**Lipid species found by positive-ion LC-MS in the canine cancer cell line Nike**

Nike cells, one of a panel of canine tumour lines tested for ferroptosis sensitivity, were grown in RPMI with fetal bovine serum and extracted with methyl-tert-butyl ether for reversed-phase LC-MS lipidomics. Ferroptosis is an iron-dependent death driven by oxidation of lipids carrying polyunsaturated fatty acids, so the content of such chains is of particular interest. Positive-ion mode captures mainly neutral lipids and sphingolipids.

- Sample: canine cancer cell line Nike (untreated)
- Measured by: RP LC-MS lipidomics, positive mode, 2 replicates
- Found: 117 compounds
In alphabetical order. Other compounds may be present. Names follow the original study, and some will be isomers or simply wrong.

| compound | detected in |
| --- | --- |
| CE 20:3 | 2/2 |
| CE 22:3 | 2/2 |
| CE 22:4 | 2/2 |
| CE 22:5 | 2/2 |
| CE 22:6 | 2/2 |
| CE 24:4 | 2/2 |
| CE 24:6 | 2/2 |
| Cer 18:0;O2/16:0 | 2/2 |
| Cer 18:0;O2/24:1 | 2/2 |
| Cer 18:1;O2/14:0 | 2/2 |
| Cer 18:1;O2/16:0 | 2/2 |
| Cer 18:1;O2/18:0 | 2/2 |
| Cer 18:1;O2/22:0 | 2/2 |
| Cer 18:1;O2/22:1 | 2/2 |
| Cer 18:1;O2/24:0 | 2/2 |
| Cer 18:1;O2/24:1 | 2/2 |
| Cer 18:1;O2/26:1 | 2/2 |
| Cer 18:2;O2/16:0 | 2/2 |
| Cer 18:2;O2/23:0 | 2/2 |
| Cer 18:2;O2/24:0 | 2/2 |
| Coenzyme Q10 | 2/2 |
| DG 14:0_16:0 | 2/2 |
| DG 14:0_16:1 | 2/2 |
| DG 16:0_16:0 | 2/2 |
| DG 16:0_16:1 | 2/2 |
| DG 16:0_17:1 | 2/2 |
| DG 16:0_18:0 | 2/2 |
| DG 16:0_18:1 | 2/2 |
| DG 16:0_20:4 | 2/2 |
| DG 16:0_22:0 | 1/2 |
| DG 16:0_22:1 | 2/2 |
| DG 16:0_24:1 | 2/2 |
| DG 16:1_16:1 | 2/2 |
| DG 16:1_18:1 | 2/2 |
| DG 16:1_24:0 | 1/2 |
| DG 17:2_18:0 | 2/2 |
| DG 18:0_18:0 | 2/2 |
| DG 18:0_18:1 | 2/2 |
| DG 18:0_20:2 | 2/2 |
| DG 18:0_20:4 | 2/2 |
| DG 18:0_22:3 (tentative) | 2/2 |
| DG 18:0_22:4 | 2/2 |
| DG 18:0_22:5 | 2/2 |
| DG 18:1_18:1 | 2/2 |
| DG 18:1_18:2 | 2/2 |
| DG 18:1_19:1 | 2/2 |
| DG 18:1_20:2 | 2/2 |
| DG 18:1_20:4 | 2/2 |
| DG 18:1_22:1 | 2/2 |
| DG 18:1_22:3 (tentative) | 2/2 |
| DG 18:1_22:4 | 2/2 |
| DG 18:1_22:5 | 2/2 |
| DG 18:1_22:6 | 2/2 |
| DG 18:1_24:1 | 2/2 |
| DG 18:1_24:4 | 2/2 |
| Hex2Cer 18:1;O2/16:0 | 2/2 |
| Hex2Cer 18:1;O2/24:1 | 2/2 |
| Hex3Cer 18:1;O2/24:1 | 2/2 |
| HexCer 18:1;O2/16:0 | 2/2 |
| HexCer 18:1;O2/22:0 | 2/2 |
| SM 32:1;O2 | 2/2 |
| SM 33:1;O2 | 2/2 |
| SM 34:0;O2 | 2/2 |
| SM 34:1;O2 | 2/2 |
| SM 34:2;O2 | 2/2 |
| SM 35:1;O2 | 2/2 |
| SM 36:0;O2 | 1/2 |
| SM 36:1;O2 | 2/2 |
| SM 36:2;O2 | 2/2 |
| SM 38:1;O2 | 2/2 |
| SM 40:1;O2 | 2/2 |
| SM 41:1;O2 | 2/2 |
| SM 42:1;O2 | 2/2 |
| SM 42:2;O2 | 2/2 |
| SM 42:3;O2 | 2/2 |
| SM 44:2;O2 | 2/2 |
| ST 27:1;O | 2/2 |
| ST 27:2;O | 2/2 |
| TG 12:0_12:0_16:0 | 2/2 |
| TG 12:0_14:0_16:0 | 2/2 |
| TG 13:0_14:0_16:0 | 2/2 |
| TG 14:0_14:0_16:0 | 2/2 |
| TG 14:0_14:0_16:1 | 2/2 |
| TG 14:0_15:0_16:0 | 2/2 |
| TG 14:0_15:0_18:1 | 2/2 |
| TG 14:0_15:0_18:4 | 2/2 |
| TG 14:0_16:0_16:0 | 2/2 |
| TG 14:0_16:0_16:1 | 2/2 |
| TG 14:0_16:0_18:1 | 2/2 |
| TG 14:0_16:1_17:1 | 2/2 |
| TG 15:0_16:0_16:0 | 2/2 |
| TG 15:0_16:0_18:1 | 2/2 |
| TG 15:0_16:1_18:1 | 2/2 |
| TG 16:0_16:0_16:0 | 2/2 |
| TG 16:0_16:0_18:0 | 2/2 |
| TG 16:0_16:0_18:1 | 2/2 |
| TG 16:0_16:1_22:6 | 2/2 |
| TG 16:0_17:0_18:0 | 2/2 |
| TG 16:0_17:1_18:1 | 2/2 |
| TG 16:0_18:0_18:0 | 2/2 |
| TG 16:0_18:0_18:1 | 2/2 |
| TG 16:0_18:0_20:0 | 2/2 |
| TG 16:0_18:1_22:5 | 2/2 |
| TG 16:0_18:1_22:6 | 2/2 |
| TG 16:0_18:2_20:4 | 2/2 |
| TG 16:1_16:1_20:4 | 2/2 |
| TG 16:1_18:1_20:3 | 2/2 |
| TG 16:1_18:1_22:6 | 2/2 |
| TG 17:1_18:1_20:3 | 2/2 |
| TG 18:0_18:0_18:1 | 2/2 |
| TG 18:1_18:1_20:3 | 2/2 |
| TG 18:1_18:1_22:4 | 2/2 |
| TG 18:1_18:1_22:5 | 2/2 |
| TG 18:1_18:1_22:6 | 2/2 |
| TG 18:1_18:1_24:5 (tentative) | 2/2 |
| TG 18:1_18:2_22:6 | 2/2 |
| TG 18:1_20:1_22:3 | 1/2 |

The detected cholesteryl esters are almost all polyunsaturated, from CE 20:3 through very long esters such as CE 24:6. A trihexosylceramide (Hex3Cer 18:1;O2/24:1) was detected alongside mono- and dihexosylceramides. Many triacylglycerols and diacylglycerols also carry 22:4 to 22:6 chains.